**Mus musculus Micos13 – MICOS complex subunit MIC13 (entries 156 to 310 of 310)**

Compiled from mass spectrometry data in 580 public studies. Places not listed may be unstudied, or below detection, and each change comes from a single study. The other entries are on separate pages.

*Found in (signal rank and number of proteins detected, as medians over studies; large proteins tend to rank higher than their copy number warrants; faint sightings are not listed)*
- KPK cells: #1900 of 3700 (1 study)
- intestinal crypts: #2100 of 4100 (1 study)
- full-grown oocytes: #1800 of 3200 (2 studies, 1300 to 2400)
- Pfa1 cells: #2100 of 4100 (1 study)
- spinal cord neural stem cells: #2400 of 5400 (1 study)
- forebrain: #2900 of 7600 (1 study)
- thalamus: #2400 of 5200 (2 studies, 1000 to 3700)
- B cells: #2700 of 6500 (3 studies, 1400 to 3000)
- pancreas: #2900 of 7400 (2 studies, 1800 to 4000)
- round spermatids: #2600 of 6100 (2 studies, 2600 to 2700)
- neocortex: #2400 of 5100 (1 study)
- embryonic fibroblasts: #2700 of 6400 (19 studies, middle half 2300 to 3600)
- retinal progenitor cells: #2300 of 4700 (1 study)
- ovary: #2800 of 6900 (2 studies, 2000 to 3600)
- sublingual gland: #2100 of 3900 (1 study)
- alveolar type 2 cells: #2100 of 3700 (1 study)
- distal colon: #2700 of 6000 (1 study)
- mIMCD-3 cells: #2500 of 5100 (2 studies, 1900 to 3100)
- lung tumor: #2700 of 5500 (1 study)
- bEnd.3 cells: #2700 of 5300 (2 studies)
- thymus: #3300 of 7900 (2 studies, 2700 to 3800)
- osteoclasts: #2200 of 3400 (1 study)
- spinal cord macrophages: #3400 of 8400 (1 study)
- NIH-3T3 cells: #2700 of 5300 (6 studies, 2300 to 2900)
- cardiac outflow tract: #2900 of 6200 (1 study)
- embryonic stem cells: #2800 of 5700 (14 studies, middle half 2600 to 3200)
- muscle stem cells: #2800 of 5900 (2 studies, 2400 to 3300)
- cortical thymic epithelial cells: #2000 of 2900 (1 study)
- bone marrow-derived macrophages: #3000 of 6200 (7 studies, 1900 to 4300)
- circle of Willis: #2400 of 4000 (1 study)
- preCFU-E bone marrow progenitors: #2600 of 4400 (1 study)
- alveolar macrophages: #2500 of 4000 (1 study)
- ileum: #3100 of 6100 (1 study)
- cancer-associated fibroblasts: #3000 of 5500 (1 study)
- dentate gyrus granule cell layer: #2500 of 3700 (1 study)
- E0771 cells: #3100 of 6000 (1 study)
- neural stem cells: #3300 of 6500 (2 studies, 1600 to 4900)
- MEF cells: #2900 of 5100 (1 study)
- cultured hippocampal neurons: #2700 of 4400 (1 study)
- liver sinusoidal endothelial cells: #3300 of 6500 (1 study)
- Th2 cells: #3500 of 7200 (2 studies, 3100 to 3900)
- bone marrow pro/pre-B cells: #2700 of 4200 (1 study)
- colon epithelial cells: #2900 of 4700 (5 studies, 850 to 4000)
- cortical GFP-negative cells: #2900 of 4700 (1 study)
- pancreatic epithelial cells: #3100 of 5400 (1 study)
- olfactory bulb: #3100 of 5200 (2 studies, 1800 to 4400)
- mini-oocytes: #3400 of 6000 (1 study)
- paw skin: #3600 of 6900 (2 studies, 3100 to 4200)
- colon (Mus musculus with Citrobacter rodentium): #3000 of 4700 (1 study)
- gastruloids: #2900 of 4400 (1 study)
- preMegE bone marrow progenitors: #2900 of 4200 (1 study)
- cytotoxic T cells: #3700 of 6700 (4 studies, 3200 to 4300)
- calvaria: #3100 of 4600 (1 study)
- mast cells: #3800 of 6600 (1 study)
- somites: #4100 of 7500 (1 study)
- B16 cells: #3600 of 5600 (1 study)
- CGR8 cells: #3700 of 6000 (1 study)
- spleen B cells: #3900 of 5900 (2 studies, 3500 to 4200)
- colon epithelium (Mus musculus with Citrobacter rodentium): #4000 of 6300 (1 study)
- embryo head: #4300 of 7400 (1 study)
- anterior presomitic mesoderm: #4400 of 7500 (1 study)
- B16-F10 cells: #4600 of 7400 (1 study)
- hippocampal graft (Homo sapiens with Mus musculus): #4600 of 7600 (1 study)
- N9 microglia: #4300 of 6300 (1 study)
- posterior presomitic mesoderm: #4600 of 7400 (1 study)
- T cells: #4200 of 6100 (3 studies, 1200 to 4800)
- NSC-34 cells: #4400 of 6300 (1 study)
- blood progenitor cells: #5000 of 8300 (1 study)
- fibroblasts: #5400 of 7900 (1 study)

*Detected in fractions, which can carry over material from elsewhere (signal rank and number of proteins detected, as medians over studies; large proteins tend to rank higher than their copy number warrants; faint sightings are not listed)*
- brown adipocytes, mitochondria: #200 of 3200 (1 study)
- heart, membranes: #240 of 3800 (2 studies, 220 to 260)
- heart, decellularized extracellular matrix: #210 of 2600 (1 study)
- heart, mitochondria: #140 of 990 (10 studies, middle half 110 to 210)
- GT1-7 cells, mitochondria: #310 of 3400 (1 study)
- heart, integral membranes: #210 of 1100 (1 study)
- GT1-7 cells, light organelle pellet: #380 of 3500 (1 study)
- skeletal muscle, mitochondria: #220 of 1000 (1 study)
- brown adipose tissue, mitochondria: #240 of 1100 (6 studies, 130 to 900)
- kidney, mitochondria: #360 of 1600 (1 study)
- skeletal muscle, insoluble fraction: #380 of 1800 (1 study)
- kidney, integral membranes: #440 of 1700 (1 study)
- hippocampus, autophagic vesicles: #490 of 1800 (1 study)
- embryonic stem cells, nucleus: #1000 of 6700 (1 study)
- brain, mitochondria: #620 of 2400 (3 studies, 170 to 650)
- liver, mitochondria: #600 of 2200 (1 study)
- skeletal muscle, soluble fraction: #720 of 3100 (1 study)
- inferior colliculus, synaptosome-enriched P2 fraction: #1000 of 4700 (1 study)
- hippocampus, synaptosomes: #1100 of 5000 (3 studies, 1000 to 1600)
- cortical neuron soma, soma: #1400 of 5800 (1 study)
- cerebral cortex, synaptoneurosomes: #1700 of 8600 (1 study)
- cerebral cortex, synaptosomes: #1500 of 6400 (2 studies, 940 to 2100)
- brain, membranes: #1300 of 4200 (2 studies, 1100 to 1400)
- striatum, synaptosomes: #1900 of 7800 (1 study)
- bone marrow, membranes: #2300 of 8500 (1 study)

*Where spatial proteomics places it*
- mitochondrion: cortical neurons, primary neurons, liver, E14TG2a cells

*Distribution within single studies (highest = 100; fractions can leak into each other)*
- heart mitochondria 100, brown adipose tissue mitochondria 77, kidney mitochondria 35, liver mitochondria 16
- right ventricle 100, left ventricle 73, left atrium 23, right atrium 21
- lung 100, kidney 53
- skeletal muscle 100, muscle-tendon junction 80, tendon 30
- BV-2 cells 100, cultured microglia 57, microglia 12
- dorsal spinal cord 100, dorsal root ganglion 26, sciatic nerve 22, paw skin 7
- fractions of neural stem cells: nucleus 100, whole 54, cytosol 34
- fractions of 4T1 cells: blebbisomes 100, 2800 g pellet 55, motile vesicles 22, large extracellular vesicles 11

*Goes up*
- TLR9 ligand added vs none, in Rock1 knockout B cells stimulated with anti-IgM and anti-CD40, in splenic CD23+ B cells from mice, purified and stimulated in vitro: 1.3-fold (n=4)
- 4 weeks vs 1 week of age, in brain of C57BL/6J mice: 2.3-fold (n=9)
- PD184352 (2 uM) vs no inhibitor, both GP33-stimulated for 24 h, in CD8 T cells sorted from lymph nodes of P14 TCR-transgenic mice after in vitro peptide stimulation: 1.7-fold (n=3)
- differentiated (Wnt inhibition, IWP-2) vs crypt-like (Wnt stimulation, CHIR99021), in mini-gut organoids grown in Matrigel from mouse Lgr5+ intestinal stem cells: 1.5-fold (n=3)
- 4 weeks vs 1 week of age, in kidney of C57BL/6J mice: 2.6-fold (n=10)
- NPLC0393 vs no NPLC0393, both with CCl4, in liver of male C57BL/6 mice: 1.3-fold (n=3)
- IMT vs vehicle, both on a high-fat diet, in liver tissue of adult male C57BL/6N mice on a high-fat diet: 1.6-fold (n=3)
- 4 weeks vs 1 week of age, in liver of C57BL/6J mice: 1.7-fold (n=10)
- HCC recurrence vs no recurrence, in distant normal liver tissue of mice with hepatocellular carcinoma: 1.8-fold (n=7)
- IL-4 vs untreated, in cultured primary mouse mast cells: 1.8-fold (n=4)
- IgE and IL-4 vs untreated, in cultured primary mouse mast cells: 1.8-fold (n=4)
- IgE and IL-33 vs untreated, in cultured primary mouse mast cells: 2-fold (n=4)
- IL-4 and IL-33 vs untreated, in cultured primary mouse mast cells: 1.9-fold (n=4)
- IgE, IL-4 and IL-33 vs untreated, in cultured primary mouse mast cells: 2.2-fold (n=4)
- 24 h 2D culture of primary hepatocytes vs whole liver, in primary hepatocytes isolated from liver of adult male C57BL/6NTac mice and 2D-cultured vs liver of adult male C57BL/6NTac mice: 1.6-fold (n=8)
- chronic hypoxia vs standard chow diet (normoxia), in right ventricle of adult mice: 1.5-fold (n=4)
- cold (5 °C) vs thermoneutral (30 °C), 3 weeks, in subcutaneous white adipose tissue of male C57BL/6J mice: 2.8-fold (n=5)
- 5% protein vs 20% protein diet, both high-carbohydrate, wild type, in white adipose tissue of mice: 2.7-fold (n=4)

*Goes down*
- activated vs naive, in primary B cells from mouse lymph nodes: 2.2-fold (n=3)
- cold (6 °C) for 3 days vs thermoneutrality (30 °C), in crude mitochondrial fraction from brown adipose tissue of adult mice: 1.8-fold (n=3)
- cold (6 °C) for 7 days vs thermoneutrality (30 °C), in crude mitochondrial fraction from brown adipose tissue of adult mice: 1.8-fold (n=3)
- Citrobacter rodentium infection (14 days) vs uninfected, in epithelial Dhps-deleted mice, in isolated colonic epithelial cells of mice: 1.9-fold (n=3)
- wild-type C. rodentium-attached cells (6 dpi) vs uninfected, in EpCAM+ colonic epithelial cells sorted from distal colon of C57BL/6 mice: 1.7-fold (n=3)
- CRM12 C. rodentium-attached cells (6 dpi) vs uninfected, in EpCAM+ colonic epithelial cells sorted from distal colon of C57BL/6 mice: 1.4-fold (n=3)
- Usp30 knockout vs wild type, IL-2 maintained, in in vitro activated cytotoxic T lymphocytes from mouse, maintained in IL-2: 10-fold (n=4)
- Usp30 knockout vs wild type, both restimulated with anti-CD3 for 4.5 h, in in vitro activated cytotoxic T lymphocytes from mouse, maintained in IL-2: 8.5-fold (n=4)
- Usp30 knockout vs wild type, both restimulated with anti-CD3 for 4.5 h plus cycloheximide, in in vitro activated cytotoxic T lymphocytes from mouse, maintained in IL-2: 8.7-fold (n=4)
- RDEB vs wild type, 3-4 weeks old, in forepaws of mice: 2.3-fold (n=3)
- heterozygous Chchd10 mutant knock-in vs wild type, in heart tissue of mice: 2.3-fold (n=4)
- wild-type Citrobacter rodentium infection vs uninfected, in intestinal epithelial cells isolated from the colon of mice: 1.3-fold (n=2)
- unilateral ureteral obstruction vs sham operation, in kidney of adult mice: 4.7-fold (n=5)
- Apc/Smad4 intestinal cancer cachexia vs wild-type littermates, males, in liver of C57BL/6N-background mice: 1.5-fold (n=2)
- 4F mini-oocytes (day 21) vs in vivo fully grown oocytes, in oocyte-like cells (mini-oocytes) induced in culture from mouse embryonic stem cells vs fully grown oocytes collected from ovaries of mice: 1.8-fold (n=3)
- 8F mini-oocytes (day 21) vs in vivo fully grown oocytes, in oocyte-like cells (mini-oocytes) induced in culture from mouse embryonic stem cells vs fully grown oocytes collected from ovaries of mice: 3.7-fold (n=3)
- cycloheximide vs control, in mouse NIH/3T3 fibroblasts: 2.3-fold (n=4)
- Pkp2 conditional knockout vs control, in right ventricle of mice: 1.6-fold (n=5)

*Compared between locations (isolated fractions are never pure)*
- MoVes vs small EVs, in extracellular vesicles from mouse 4T1 breast cancer cells: quantified only in MoVes (n=3)
- MoVes vs large EVs, in extracellular vesicles from mouse 4T1 breast cancer cells: 1.6-fold higher (n=3)
- cerebellum vs hippocampus, males, in Mus musculus synaptic membranes: 5.2-fold higher (n=4)
- dorsal spinal cord vs dorsal root ganglia, in Mus musculus: 3.6-fold higher (n=6)
- kidney vs liver, in Mus musculus mitochondria: 2.2-fold higher (n=5)
- kidney vs liver, ZT7, in Mus musculus nuclear extract: 2-fold higher (n=3)
- left atrium vs left ventricle, in heart tissue of mice: 3.2-fold lower (n=3)
- liver vs heart, in Mus musculus mitochondria: 6.3-fold lower (n=5)
- lung vs liver, ZT10, in Mus musculus nuclear extract: 2-fold lower (n=3)
- nucleus vs whole cell input, in mouse neural stem cells: 1.7-fold higher (n=4)
- nucleus vs cytosol, in mouse neural stem cells: 2.9-fold higher (n=4)
- outer nuclear layer vs photoreceptor segments, in control mice, in Mus musculus: 13-fold lower (n=6)
- right atrium vs right ventricle, in heart tissue of mice: 3.6-fold lower (n=3)
- type IIx vs type IIb fibers, in myosin-heavy-chain-immunolabeled, laser-microdissected skeletal muscle fibers from soleus and tibialis anterior of wild-type mice: 1.7-fold higher (n=13)
- tendon vs central muscle, in soleus muscle of mice, dissected into parts: 3.4-fold lower (n=4)
- tendon vs muscle-tendon junction, in soleus muscle of mice, dissected into parts: 2.8-fold lower (n=4)